== Homo sapiens POC1B, POC1 centriolar protein homolog B [Q8TC44] ==

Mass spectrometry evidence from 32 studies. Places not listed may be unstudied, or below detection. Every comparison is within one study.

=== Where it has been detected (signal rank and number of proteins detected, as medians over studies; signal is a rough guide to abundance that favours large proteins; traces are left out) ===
- sperm — #950 of 2600 (9 studies, middle half 830 to 960)
- nasal epithelium ALI culture (Homo sapiens with Severe acute respiratory syndrome coronavirus 2) — #2200 of 4300 (1 study)
- nasal epithelium ALI culture — #2200 of 4300 (1 study)
- prostate cancer cells — #4200 of 9600 (1 study)
- HCT116 cells — #4400 of 6300 (1 study)
- Jurkat cells — #4900 of 7700 (1 study)
- A2780 cells — #5000 of 7300 (1 study)
- RC-K8 cells — #5400 of 7800 (1 study)
- SH-SY5Y cells — #6300 of 9400 (1 study)

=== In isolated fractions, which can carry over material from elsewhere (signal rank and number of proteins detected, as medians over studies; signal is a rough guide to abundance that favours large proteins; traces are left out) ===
- KE-37 cells, centrosomes — #230 of 3000 (1 study)

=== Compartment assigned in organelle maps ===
- mitochondrion (UniProt gives cytoplasm and cytoskeleton) — NCI-H1975 cells, NCI-H2009 cells, NCI-H727 cells
- mitochondrial membrane (UniProt gives cytoplasm and cytoskeleton) — NCI-H322 cells, U251 cells

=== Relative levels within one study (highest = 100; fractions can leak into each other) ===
- MCF7 cells 100, LCC2 cells 76, BT-549 cells 62, SK-BR-3 cells 61, down to HCC1569 cells 37
- T47D cells 100, MCF7 cells 97, CAL-51 cells 89, HCC1419 cells 72, down to BT-20 cells 40
- CCRF-HSB-2 cells 100, TALL-104 cells 68, REH cells 66, KOPN-8 cells 59, down to MOLT-4 cells 33

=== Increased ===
- MALAT1 knockdown vs negative control — human LM3 hepatocellular carcinoma cells — quantified only in MALAT1 knockdown (n=3)

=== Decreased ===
- EBV infection (2 days) vs uninfected — primary B cells isolated from human peripheral blood and cultured — 1.6-fold (n=3)
- EBV infection (4 days) vs uninfected — primary B cells isolated from human peripheral blood and cultured — 3.2-fold (n=3)
- EBV infection (7 days) vs uninfected — primary B cells isolated from human peripheral blood and cultured — 3.8-fold (n=3)
- EBV infection (14 days) vs uninfected — primary B cells isolated from human peripheral blood and cultured — 3.7-fold (n=3)
- EBV infection (28 days) vs uninfected — primary B cells isolated from human peripheral blood and cultured — 3.6-fold (n=3)
- covalent PIN1 inhibitor CL41 vs DMSO — cultured human cells — 1.3-fold (n=2)
- STIL vs FOXJ1-negative epithelium — laser-microdissected epithelial cells from human fallopian tube lesions and high-grade serous carcinoma — 1.9-fold (n=8)
- LNCaP prostate cancer cells vs benign RWPE-1 cells, both in MEM — human LNCaP prostate cancer cells vs human RWPE-1 benign prostate epithelial cells — 1.6-fold (n=3)
- JNJ-64619178 plus indisulam (96 h) vs DMSO — human PSN1 pancreatic cancer cells — 2.1-fold (n=8)
- acidic pH 6.4 vs pH 7.4, both in hypoxia — human SW1222 colorectal cancer cells — 1.8-fold (n=3)
- reconditioning with whole blood vs decellularized — tissue-engineered human veins — 2.2-fold (n=15)

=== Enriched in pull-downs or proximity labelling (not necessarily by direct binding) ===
- anti-IGF2BP3 pull-down vs control IgG, DMSO vehicle — anti-IGF2BP3 or control IgG immunoprecipitates from human HCT116 cells — quantified only in IGF2BP3 DMSO (n=3)
- anti-IGF2BP3 pull-down vs control IgG, tunicamycin — anti-IGF2BP3 or control IgG immunoprecipitates from human HCT116 cells — quantified only in IGF2BP3 tunicamycin (n=3)
- anti-IGF2BP3 pull-down with RNase wash vs control IgG, DMSO vehicle — anti-IGF2BP3 or control IgG immunoprecipitates from human HCT116 cells — quantified only in IGF2BP3 DMSO RNase (n=3)
- PSMC2-BirA* pull-down vs BirA* alone — streptavidin pull-downs from human HEK293T (Flp-In T-REx 293) cells with tetracycline-induced expression of the biotin ligase BirA*, grown with biotin — 3.8-fold (n=4)
- ARNTL pull-down vs IgG, cells in FBS — RIME pull-downs from human LNCaP prostate cancer cells — quantified only in ARNTL FBS (n=4)
- ARNTL pull-down vs IgG, cells treated with enzalutamide for 48 h — RIME pull-downs from human LNCaP prostate cancer cells — quantified only in ARNTL enzalutamide (n=4)

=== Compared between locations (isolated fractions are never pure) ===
- FOXJ1-positive vs FOXJ1-negative epithelium — laser-microdissected epithelial cells from human fallopian tube lesions and high-grade serous carcinoma — 1.7-fold higher (n=25)